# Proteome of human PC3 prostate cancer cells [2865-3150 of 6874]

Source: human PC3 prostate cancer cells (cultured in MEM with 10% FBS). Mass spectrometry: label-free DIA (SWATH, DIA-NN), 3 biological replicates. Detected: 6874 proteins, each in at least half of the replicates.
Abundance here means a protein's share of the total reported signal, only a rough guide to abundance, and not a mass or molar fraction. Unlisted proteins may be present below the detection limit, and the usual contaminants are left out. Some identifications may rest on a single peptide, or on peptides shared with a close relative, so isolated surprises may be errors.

2865. RAC-alpha serine/threonine-protein kinase (AKT1) [P31749]: 46 ppm
2866. Uncharacterized protein C11orf98 (C11orf98) [E9PRG8]: 46 ppm
2867. Solute carrier family 12 member 7 (SLC12A7) [Q9Y666]: 45 ppm
2868. Receptor-interacting serine/threonine-protein kinase 1 (RIPK1) [Q13546]: 45 ppm
2869. Importin subunit alpha-5 (KPNA1) [P52294]: 45 ppm
2870. COP9 signalosome complex subunit 3 (COPS3) [Q9UNS2]: 45 ppm
2871. WD repeat-containing protein 18 (WDR18) [Q9BV38]: 45 ppm
2872. Chromobox protein homolog 8 (CBX8) [Q9HC52]: 45 ppm
2873. LIM domain-containing protein 1 (LIMD1) [Q9UGP4]: 45 ppm
2874. Cone cGMP-specific 3',5'-cyclic phosphodiesterase subunit alpha' (PDE6C) [P51160]: 45 ppm
2875. Transmembrane protein 101 (TMEM101) [Q96IK0]: 45 ppm
2876. Protein TANC2 (TANC2) [Q9HCD6]: 45 ppm
2877. Cytochrome c oxidase subunit 1 (MT-CO1) [P00395]: 45 ppm
2878. N-alpha-acetyltransferase 30 (NAA30) [Q147X3]: 45 ppm
2879. Inositol hexakisphosphate and diphosphoinositol-pentakisphosphate kinase 2 (PPIP5K2) [O43314]: 45 ppm
2880. Serine/threonine-protein kinase VRK1 (VRK1) [Q99986]: 45 ppm
2881. Macrophage-stimulating protein receptor (MST1R) [Q04912]: 45 ppm
2882. Ubiquitin carboxyl-terminal hydrolase 19 (USP19) [O94966]: 45 ppm
2883. Folylpolyglutamate synthase, mitochondrial (FPGS) [Q05932]: 45 ppm
2884. Guanylate-binding protein 2 (GBP2) [P32456]: 45 ppm
2885. Peroxisomal bifunctional enzyme (EHHADH) [Q08426]: 45 ppm
2886. Alpha-methylacyl-CoA racemase (AMACR) [Q9UHK6]: 45 ppm
2887. Uridine-cytidine kinase-like 1 (UCKL1) [Q9NWZ5]: 45 ppm
2888. Probable ATP-dependent RNA helicase DDX47 (DDX47) [Q9H0S4]: 45 ppm
2889. Transmembrane protease serine 2 (TMPRSS2) [O15393]: 45 ppm
2890. Polynucleotide 5'-hydroxyl-kinase NOL9 (NOL9) [Q5SY16]: 45 ppm
2891. Small ribosomal subunit protein bS6m (MRPS6) [P82932]: 45 ppm
2892. Agrin (AGRN) [O00468]: 45 ppm
2893. Small ribosomal subunit protein uS5m (MRPS5) [P82675]: 45 ppm
2894. Thioredoxin-like protein 4A (TXNL4A) [P83876]: 45 ppm
2895. Acetyl-coenzyme A transporter 1 (SLC33A1) [O00400]: 45 ppm
2896. Cytochrome c oxidase assembly factor 7 (COA7) [Q96BR5]: 45 ppm
2897. Tyrosine-protein kinase FRK (FRK) [P42685]: 45 ppm
2898. General transcription factor IIF subunit 1 (GTF2F1) [P35269]: 45 ppm
2899. General transcription factor IIF subunit 2 (GTF2F2) [P13984]: 45 ppm
2900. Tetraspanin-13 (TSPAN13/TSPAN31) [O95857]: 45 ppm
2901. FAST kinase domain-containing protein 2, mitochondrial (FASTKD2) [Q9NYY8]: 45 ppm
2902. Receptor-binding cancer antigen expressed on SiSo cells (EBAG9) [O00559]: 45 ppm
2903. Inositol 1,4,5-trisphosphate-gated calcium channel ITPR1 (ITPR1) [Q14643]: 45 ppm
2904. Glucosamine-6-phosphate deaminase 2 (GNPDA2) [Q8TDQ7]: 45 ppm
2905. PHD finger protein 6 (PHF6) [Q8IWS0]: 45 ppm
2906. Phosducin-like protein 3 (PDCL3) [Q9H2J4]: 45 ppm
2907. DnaJ homolog subfamily B member 6 (DNAJB6) [O75190]: 45 ppm
2908. Conserved oligomeric Golgi complex subunit 4 (COG4) [Q9H9E3]: 45 ppm
2909. Cyclin-dependent kinase 4 (CDK4) [P11802]: 45 ppm
2910. SPRY domain-containing protein 4 (SPRYD4) [Q8WW59]: 45 ppm
2911. Alpha-ketoglutarate-dependent dioxygenase FTO (FTO) [Q9C0B1]: 45 ppm
2912. AMP deaminase 2 (AMPD2) [Q01433]: 44 ppm
2913. Heat shock 70 kDa protein 4L (HSPA4L) [O95757]: 44 ppm
2914. Phosphorylase b kinase regulatory subunit beta (PHKB) [Q93100]: 44 ppm
2915. Ras and Rab interactor 1 (RIN1) [Q13671]: 44 ppm
2916. Protein SCO2 homolog, mitochondrial (SCO2) [O43819]: 44 ppm
2917. Serine/threonine-protein kinase 38 (STK38) [Q15208]: 44 ppm
2918. Replication factor C subunit 3 (RFC3) [P40938]: 44 ppm
2919. Major vault protein (MVP) [Q14764]: 44 ppm
2920. EH domain-binding protein 1 (EHBP1) [Q8NDI1]: 44 ppm
2921. Endoplasmic reticulum mannosyl-oligosaccharide 1,2-alpha-mannosidase (MAN1B1) [Q9UKM7]: 44 ppm
2922. Ragulator complex protein LAMTOR2 (LAMTOR2) [Q9Y2Q5]: 44 ppm
2923. Intermembrane lipid transfer protein VPS13A (VPS13A) [Q96RL7]: 44 ppm
2924. Protoporphyrinogen oxidase (PPOX) [P50336]: 44 ppm
2925. CCAAT/enhancer-binding protein zeta (CEBPZ) [Q03701]: 44 ppm
2926. Protein ecdysoneless homolog (ECD) [O95905]: 44 ppm
2927. G-protein coupled receptor family C group 5 member C (GPRC5C) [Q9NQ84]: 44 ppm
2928. DNA-directed RNA polymerases I, II, and III subunit RPABC2 (POLR2F) [P61218]: 44 ppm
2929. SCY1-like protein 2 (SCYL2) [Q6P3W7]: 44 ppm
2930. Cap-specific mRNA (nucleoside-2'-O-)-methyltransferase 1 (CMTR1) [Q8N1G2]: 44 ppm
2931. Small ribosomal subunit protein mS40 (MRPS18B) [Q9Y676]: 44 ppm
2932. Protein cholesin (CHLSN) [Q9BRJ6]: 44 ppm
2933. Calcineurin B homologous protein 1 (CHP1) [Q99653]: 44 ppm
2934. SH3 and PX domain-containing protein 2B (SH3PXD2B) [A1X283]: 44 ppm
2935. Myosin-14 (MYH14) [Q7Z406]: 44 ppm
2936. GDP-fucose protein O-fucosyltransferase 4 (FUT11) [Q495W5]: 44 ppm
2937. Small ribosomal subunit protein mS25 (MRPS25) [P82663]: 44 ppm
2938. Mitochondrial mRNA pseudouridine synthase RPUSD3 (RPUSD3) [Q6P087]: 44 ppm
2939. Golgin subfamily B member 1 (GOLGB1) [Q14789]: 44 ppm
2940. Centromere/kinetochore protein zw10 homolog (ZW10) [O43264]: 44 ppm
2941. Nurim (NRM) [Q8IXM6]: 44 ppm
2942. ATPase family gene 2 protein homolog A (AFG2A) [Q8NB90]: 44 ppm
2943. Cell division cycle protein 23 homolog (CDC23) [Q9UJX2]: 44 ppm
2944. Lymphokine-activated killer T-cell-originated protein kinase (PBK) [Q96KB5]: 44 ppm
2945. Nucleoporin NDC1 (NDC1) [Q9BTX1]: 44 ppm
2946. N-acetylgalactosamine kinase (GALK2) [Q01415]: 44 ppm
2947. Mitochondrial fission factor (MFF) [Q9GZY8]: 44 ppm
2948. Retrotransposon Gag-like protein 8A (RTL8A) [Q9BWD3]: 44 ppm
2949. Helicase-like transcription factor (HLTF) [Q14527]: 44 ppm
2950. Small ribosomal subunit protein uS9m (MRPS9) [P82933]: 44 ppm
2951. Pumilio homolog 1 (PUM1) [Q14671]: 44 ppm
2952. Sorting nexin-27 (SNX27) [Q96L92]: 44 ppm
2953. Fibronectin (FN1) [P02751]: 44 ppm
2954. F-actin-uncapping protein LRRC16A (CARMIL1) [Q5VZK9]: 44 ppm
2955. Ribose-5-phosphate isomerase (RPIA) [P49247]: 44 ppm
2956. Synaptogyrin-1 (SYNGR1) [O43759]: 44 ppm
2957. Large ribosomal subunit protein mL39 (MRPL39) [Q9NYK5]: 44 ppm
2958. Structural maintenance of chromosomes protein 2 (SMC2) [O95347]: 44 ppm
2959. FACT complex subunit SPT16 (SUPT16H) [Q9Y5B9]: 44 ppm
2960. Heat shock factor protein 1 (HSF1) [Q00613]: 44 ppm
2961. Geranylgeranyl pyrophosphate synthase (GGPS1) [O95749]: 44 ppm
2962. SWI/SNF-related matrix-associated actin-dependent regulator of chromatin subfamily A member 1 (SMARCA1) [P28370]: 44 ppm
2963. 3-ketodihydrosphingosine reductase (KDSR) [Q06136]: 43 ppm
2964. ELMO domain-containing protein 2 (ELMOD2) [Q8IZ81]: 43 ppm
2965. Fructosamine-3-kinase (FN3K) [Q9H479]: 43 ppm
2966. [Pyruvate dehydrogenase [acetyl-transferring]]-phosphatase 1, mitochondrial (PDP1) [Q9P0J1]: 43 ppm
2967. BET1 homolog (BET1) [O15155]: 43 ppm
2968. Calcium uniporter protein, mitochondrial (MCU) [Q8NE86]: 43 ppm
2969. FAD synthase (FLAD1) [Q8NFF5]: 43 ppm
2970. Exosome complex component RRP43 (EXOSC8) [Q96B26]: 43 ppm
2971. Probable phospholipid-transporting ATPase IIA (ATP9A) [O75110]: 43 ppm
2972. BRISC and BRCA1-A complex member 1 (BABAM1) [Q9NWV8]: 43 ppm
2973. WD repeat-containing protein 36 (WDR36) [Q8NI36]: 43 ppm
2974. Vacuolar protein sorting-associated protein 26B (VPS26B) [Q4G0F5]: 43 ppm
2975. Dual specificity mitogen-activated protein kinase kinase 4 (MAP2K4) [P45985]: 43 ppm
2976. Tyrosine-protein phosphatase non-receptor type 2 (PTPN2) [P17706]: 43 ppm
2977. Zinc finger CCCH-type with G patch domain-containing protein (ZGPAT) [Q8N5A5]: 43 ppm
2978. Antiviral innate immune response receptor RIG-I (RIGI) [O95786]: 43 ppm
2979. Pinin (PNN) [Q9H307]: 43 ppm
2980. Jupiter microtubule associated homolog 1 (JPT1) [Q9UK76]: 43 ppm
2981. 18S rRNA (guanine-N(7))-methyltransferase (BUD23) [O43709]: 43 ppm
2982. UBX domain-containing protein 7 (UBXN7) [O94888]: 43 ppm
2983. U4/U6 small nuclear ribonucleoprotein Prp4 (PRPF4) [O43172]: 43 ppm
2984. Tetratricopeptide repeat protein 9C (TTC9C) [Q8N5M4]: 43 ppm
2985. RNA-binding protein FXR2 (FXR2) [P51116]: 43 ppm
2986. GTPase HRas (HRAS) [P01112]: 43 ppm
2987. Propionyl-CoA carboxylase alpha chain, mitochondrial (PCCA) [P05165]: 43 ppm
2988. Large ribosomal subunit protein uL18m (MRPL18) [Q9H0U6]: 43 ppm
2989. Anion exchange protein 2 (SLC4A2) [P04920]: 43 ppm
2990. Ubiquitin carboxyl-terminal hydrolase 4 (USP4) [Q13107]: 43 ppm
2991. Endoplasmic reticulum metallopeptidase 1 (ERMP1) [Q7Z2K6]: 43 ppm
2992. Dehydrogenase/reductase SDR family member 1 (DHRS1) [Q96LJ7]: 43 ppm
2993. RNA polymerase II subunit A C-terminal domain phosphatase SSU72 (SSU72) [Q9NP77]: 43 ppm
2994. Interferon-induced protein 44-like (IFI44L) [Q53G44]: 43 ppm
2995. Nuclear pore complex protein Nup214 (NUP214) [P35658]: 43 ppm
2996. Lipoamide acyltransferase component of branched-chain alpha-keto acid dehydrogenase complex, mitochondrial (DBT) [P11182]: 43 ppm
2997. Mitochondrial potassium channel (CCDC51) [Q96ER9]: 43 ppm
2998. Protein-lysine N-trimethyltransferase SMYD5 (SMYD5) [Q6GMV2]: 43 ppm
2999. NudC domain-containing protein 3 (NUDCD3) [Q8IVD9]: 43 ppm
3000. Polypeptide N-acetylgalactosaminyltransferase 12 (GALNT12) [Q8IXK2]: 43 ppm
3001. Calcium/calmodulin-dependent protein kinase type 1 (CAMK1) [Q14012]: 43 ppm
3002. Casein kinase I isoform delta (CSNK1D) [P48730]: 42 ppm
3003. Talin-2 (TLN2) [Q9Y4G6]: 42 ppm
3004. Conserved oligomeric Golgi complex subunit 8 (COG8) [Q96MW5]: 42 ppm
3005. Large ribosomal subunit protein uL10m (MRPL10) [Q7Z7H8]: 42 ppm
3006. RRP15-like protein (RRP15) [Q9Y3B9]: 42 ppm
3007. Epiplakin (EPPK1) [P58107]: 42 ppm
3008. Choline transporter-like protein 2 (SLC44A2) [Q8IWA5]: 42 ppm
3009. Small ribosomal subunit protein uS11m (MRPS11) [P82912]: 42 ppm
3010. Caveolin-1 (CAV1) [Q03135]: 42 ppm
3011. DNA-directed RNA polymerase I subunit RPA1 (POLR1A) [O95602]: 42 ppm
3012. Vesicle transport protein GOT1B (GOLT1B) [Q9Y3E0]: 42 ppm
3013. Tetratricopeptide repeat protein 27 (TTC27) [Q6P3X3]: 42 ppm
3014. Dol-P-Man:Man(5)GlcNAc(2)-PP-Dol alpha-1,3-mannosyltransferase (ALG3) [Q92685]: 42 ppm
3015. Interferon-induced GTP-binding protein Mx2 (MX2) [P20592]: 42 ppm
3016. Hydroxymethylglutaryl-CoA synthase, cytoplasmic (HMGCS1) [Q01581]: 42 ppm
3017. Mitochondrial coenzyme A diphosphatase NUDT8 (NUDT8) [Q8WV74]: 42 ppm
3018. Protein C-mannosyl-transferase DPY19L1 (DPY19L1) [Q2PZI1]: 42 ppm
3019. TOX high mobility group box family member 4 (TOX4) [O94842]: 42 ppm
3020. Mitochondrial import inner membrane translocase subunit Tim17-B (TIMM17B) [O60830]: 42 ppm
3021. Poly(A) RNA polymerase, mitochondrial (MTPAP) [Q9NVV4]: 42 ppm
3022. Transmembrane 9 superfamily member 1 (TM9SF1) [O15321]: 42 ppm
3023. Chromodomain-helicase-DNA-binding protein 9 (CHD9) [Q3L8U1]: 42 ppm, seen in 2 of 3
3024. B-cell CLL/lymphoma 7 protein family member C (BCL7C) [Q8WUZ0]: 42 ppm
3025. tRNA (guanine(37)-N(1))-methyltransferase (TRMT5) [Q32P41]: 42 ppm
3026. RAB11-binding protein RELCH (RELCH) [Q9P260]: 42 ppm
3027. AMP deaminase 3 (AMPD3) [Q01432]: 42 ppm
3028. Protein PALS2 (PALS2) [Q9NZW5]: 42 ppm
3029. E3 ubiquitin-protein ligase RING1 (RING1) [Q06587]: 42 ppm
3030. DDB1- and CUL4-associated factor 13 (DCAF13) [Q9NV06]: 42 ppm
3031. Protein kinase C and casein kinase substrate in neurons protein 3 (PACSIN3) [Q9UKS6]: 42 ppm
3032. Adipogenesis regulatory factor (ADIRF) [Q15847]: 42 ppm
3033. Nucleotidyltransferase MB21D2 (MB21D2) [Q8IYB1]: 42 ppm
3034. Coiled-coil domain-containing protein 93 (CCDC93) [Q567U6]: 42 ppm
3035. Sorting nexin-5 (SNX5) [Q9Y5X3]: 42 ppm
3036. Immortalization up-regulated protein (IMUP) [Q9GZP8]: 42 ppm
3037. ER membrane protein complex subunit 6 (EMC6) [Q9BV81]: 42 ppm
3038. General transcription factor 3C polypeptide 1 (GTF3C1) [Q12789]: 42 ppm
3039. DDB1- and CUL4-associated factor 5 (DCAF5) [Q96JK2]: 42 ppm
3040. Gamma-adducin (ADD3) [Q9UEY8]: 42 ppm
3041. ATP-dependent RNA helicase DDX24 (DDX24) [Q9GZR7]: 42 ppm
3042. Telomere length regulation protein TEL2 homolog (TELO2) [Q9Y4R8]: 42 ppm
3043. Coiled-coil domain-containing protein 43 (CCDC43) [Q96MW1]: 42 ppm
3044. Chromatin target of PRMT1 protein (CHTOP) [Q9Y3Y2]: 42 ppm
3045. Protein PALS1 (PALS1) [Q8N3R9]: 42 ppm
3046. Nonsense-mediated mRNA decay factor SMG9 (SMG9) [Q9H0W8]: 42 ppm
3047. High affinity cationic amino acid transporter 1 (SLC7A1) [P30825]: 42 ppm
3048. GPI-anchor transamidase component PIGT (PIGT) [Q969N2]: 42 ppm
3049. SWI/SNF-related matrix-associated actin-dependent regulator of chromatin subfamily D member 2 (SMARCD2) [Q92925]: 42 ppm
3050. Cleavage and polyadenylation specificity factor subunit 2 (CPSF2) [Q9P2I0]: 42 ppm
3051. ETS translocation variant 4 (ETV4) [P43268]: 42 ppm
3052. GA-binding protein alpha chain (GABPA) [Q06546]: 42 ppm
3053. CCR4-NOT transcription complex subunit 9 (CNOT9) [Q92600]: 42 ppm
3054. A-kinase anchor protein 8-like (AKAP8L) [Q9ULX6]: 41 ppm
3055. Kunitz-type protease inhibitor 2 (SPINT2) [O43291]: 41 ppm
3056. Phosphatidate cytidylyltransferase 2 (CDS2) [O95674]: 41 ppm
3057. Methylmalonyl-CoA mutase, mitochondrial (MMUT) [P22033]: 41 ppm
3058. Procollagen-lysine,2-oxoglutarate 5-dioxygenase 2 (PLOD2) [O00469]: 41 ppm
3059. Metalloreductase STEAP3 (STEAP3) [Q658P3]: 41 ppm
3060. WD repeat-containing protein 11 (WDR11) [Q9BZH6]: 41 ppm
3061. RUS family member 1 (RUSF1) [Q96GQ5]: 41 ppm
3062. Mth938 domain-containing protein (AAMDC) [Q9H7C9]: 41 ppm
3063. AP-1 complex subunit sigma-1A (AP1S1) [P61966]: 41 ppm
3064. Dynein axonemal assembly factor 10 (DNAAF10) [Q96MX6]: 41 ppm
3065. Ras-related protein Rab-23 (RAB23) [Q9ULC3]: 41 ppm
3066. Protein bicaudal D homolog 2 (BICD2) [Q8TD16]: 41 ppm
3067. Cyclin-dependent kinase 2 (CDK2) [P24941]: 41 ppm
3068. Fragile X messenger ribonucleoprotein 1 (FMR1) [Q06787]: 41 ppm
3069. TRPM8 channel-associated factor 1 (TCAF1) [Q9Y4C2]: 41 ppm
3070. Symplekin (SYMPK) [Q92797]: 41 ppm
3071. E3 ubiquitin-protein ligase CBL (CBL) [P22681]: 41 ppm
3072. Cyclin-dependent kinases regulatory subunit 1 (CKS1B) [P61024]: 41 ppm
3073. MAP kinase-activated protein kinase 3 (MAPKAPK3) [Q16644]: 41 ppm
3074. Serine/threonine-protein phosphatase 2A 56 kDa regulatory subunit gamma isoform (PPP2R5C) [Q13362]: 41 ppm
3075. tRNA (guanine-N(7)-)-methyltransferase (METTL1) [Q9UBP6]: 41 ppm
3076. DDB1- and CUL4-associated factor 8 (DCAF8) [Q5TAQ9]: 41 ppm
3077. Basal cell adhesion molecule (BCAM) [P50895]: 41 ppm
3078. NADH dehydrogenase [ubiquinone] iron-sulfur protein 4, mitochondrial (NDUFS4) [O43181]: 41 ppm
3079. Transmembrane protein 256 (TMEM256) [Q8N2U0]: 41 ppm
3080. Ribonuclease P protein subunit p30 (RPP30) [P78346]: 41 ppm
3081. Signal transducing adapter molecule 2 (STAM2) [O75886]: 41 ppm
3082. E3 ubiquitin-protein ligase TRIM21 (TRIM21) [P19474]: 41 ppm
3083. EPM2A-interacting protein 1 (EPM2AIP1) [Q7L775]: 41 ppm
3084. Breast cancer anti-estrogen resistance protein 3 (BCAR3) [O75815]: 41 ppm
3085. NBAS subunit of NRZ tethering complex (NBAS) [A2RRP1]: 41 ppm
3086. NADH dehydrogenase [ubiquinone] 1 beta subcomplex subunit 5, mitochondrial (NDUFB5) [O43674]: 41 ppm
3087. Ragulator complex protein LAMTOR5 (LAMTOR5) [O43504]: 41 ppm
3088. Ubiquitin-conjugating enzyme E2 R2 (UBE2R2) [Q712K3]: 41 ppm
3089. NADH dehydrogenase [ubiquinone] 1 alpha subcomplex subunit 12 (NDUFA12) [Q9UI09]: 41 ppm
3090. Bifunctional UDP-N-acetylglucosamine 2-epimerase/N-acetylmannosamine kinase (GNE) [Q9Y223]: 41 ppm
3091. Protein FMC1 homolog (FMC1) [Q96HJ9]: 41 ppm
3092. Phosphatidylinositol 3,4,5-trisphosphate 5-phosphatase 2 (INPPL1) [O15357]: 41 ppm
3093. Alpha/beta hydrolase domain-containing protein 17B (ABHD17B) [Q5VST6]: 41 ppm
3094. H(+)/Cl(-) exchange transporter 3 (CLCN3) [P51790]: 41 ppm
3095. Nyctalopin (NYX) [Q9GZU5]: 40 ppm
3096. NADH dehydrogenase [ubiquinone] 1 alpha subcomplex assembly factor 4 (NDUFAF4) [Q9P032]: 40 ppm
3097. Ethanolamine-phosphate cytidylyltransferase (PCYT2) [Q99447]: 40 ppm
3098. NADH dehydrogenase [ubiquinone] iron-sulfur protein 6, mitochondrial (NDUFS6) [O75380]: 40 ppm
3099. Cyclin-D1-binding protein 1 (CCNDBP1) [O95273]: 40 ppm
3100. Thymidine phosphorylase (TYMP) [P19971]: 40 ppm
3101. Nectin-2 (NECTIN2) [Q92692]: 40 ppm
3102. KRR1 small subunit processome component homolog (KRR1) [Q13601]: 40 ppm
3103. Chromosome alignment-maintaining phosphoprotein 1 (CHAMP1) [Q96JM3]: 40 ppm
3104. Guanylate-binding protein 1 (GBP1) [P32455]: 40 ppm
3105. UDP-N-acetylglucosamine--dolichyl-phosphate N-acetylglucosaminephosphotransferase (DPAGT1) [Q9H3H5]: 40 ppm
3106. Large ribosomal subunit protein uL15m (MRPL15) [Q9P015]: 40 ppm
3107. Protein PAT1 homolog 1 (PATL1) [Q86TB9]: 40 ppm
3108. Neurochondrin (NCDN) [Q9UBB6]: 40 ppm
3109. Large ribosomal subunit protein bL28m (MRPL28) [Q13084]: 40 ppm
3110. Oxysterol-binding protein-related protein 2 (OSBPL2) [Q9H1P3]: 40 ppm
3111. Large ribosomal subunit protein mL49 (MRPL49) [Q13405]: 40 ppm
3112. Large ribosomal subunit protein bL9m (MRPL9) [Q9BYD2]: 40 ppm
3113. DnaJ homolog subfamily C member 2 (DNAJC2) [Q99543]: 40 ppm
3114. Vacuolar protein sorting-associated protein 53 homolog (VPS53) [Q5VIR6]: 40 ppm
3115. Vinexin (SORBS3) [O60504]: 40 ppm
3116. Large ribosomal subunit protein mL50 (MRPL50) [Q8N5N7]: 40 ppm
3117. 3-oxoacyl-[acyl-carrier-protein] synthase, mitochondrial (OXSM) [Q9NWU1]: 40 ppm
3118. Inosine-5'-monophosphate dehydrogenase 1 (IMPDH1) [P20839]: 40 ppm
3119. GRIP and coiled-coil domain-containing protein 1 (GCC1) [Q96CN9]: 40 ppm
3120. Eukaryotic translation initiation factor 1b (EIF1B/EIF1) [O60739]: 40 ppm
3121. MOB kinase activator 2 (MOB2) [Q70IA6]: 40 ppm
3122. Solute carrier family 12 member 4 (SLC12A4) [Q9UP95]: 40 ppm
3123. RNA helicase aquarius (AQR) [O60306]: 40 ppm
3124. Translation initiation factor IF-2, mitochondrial (MTIF2) [P46199]: 40 ppm
3125. Conserved oligomeric Golgi complex subunit 1 (COG1) [Q8WTW3]: 40 ppm
3126. Ankyrin repeat and SOCS box protein 9 (ASB9) [Q96DX5]: 40 ppm
3127. CTD small phosphatase-like protein 2 (CTDSPL2) [Q05D32]: 40 ppm
3128. Tumor necrosis factor receptor superfamily member 18 (TNFRSF18) [Q9Y5U5]: 40 ppm
3129. Ubiquilin-4 (UBQLN4) [Q9NRR5]: 40 ppm
3130. Elongator complex protein 1 (ELP1) [O95163]: 39 ppm
3131. Kinesin light chain 2 (KLC2) [Q9H0B6]: 39 ppm
3132. THO complex subunit 1 (THOC1) [Q96FV9]: 39 ppm
3133. Ubiquitin carboxyl-terminal hydrolase MINDY-3 (MINDY3) [Q9H8M7]: 39 ppm
3134. Arfaptin-2 (ARFIP2) [P53365]: 39 ppm
3135. Dihydropyrimidinase-related protein 4 (DPYSL4) [O14531]: 39 ppm
3136. NADH dehydrogenase [ubiquinone] 1 beta subcomplex subunit 1 (NDUFB1) [O75438]: 39 ppm
3137. V-type proton ATPase 116 kDa subunit a 3 (TCIRG1) [Q13488]: 39 ppm
3138. Protein HEXIM1 (HEXIM1) [O94992]: 39 ppm
3139. RNA-binding protein 28 (RBM28) [Q9NW13]: 39 ppm
3140. Peptide-N(4)-(N-acetyl-beta-glucosaminyl)asparagine amidase (NGLY1) [Q96IV0]: 39 ppm
3141. Dedicator of cytokinesis protein 1 (DOCK1) [Q14185]: 39 ppm
3142. Ubiquitin carboxyl-terminal hydrolase 24 (USP24) [Q9UPU5]: 39 ppm
3143. GRIP1-associated protein 1 (GRIPAP1) [Q4V328]: 39 ppm
3144. NADH dehydrogenase [ubiquinone] 1 beta subcomplex subunit 8, mitochondrial (NDUFB8) [O95169]: 39 ppm
3145. Cytosolic 5'-nucleotidase 3A (NT5C3A) [Q9H0P0]: 39 ppm
3146. Proline-rich protein 15 (PRR15) [Q8IV56]: 39 ppm
3147. Synaptojanin-2 (SYNJ2) [O15056]: 39 ppm
3148. Alpha-adducin (ADD1) [P35611]: 39 ppm
3149. Protein transport protein Sec24B (SEC24B) [O95487]: 39 ppm
3150. TATA element modulatory factor (TMF1) [P82094]: 39 ppm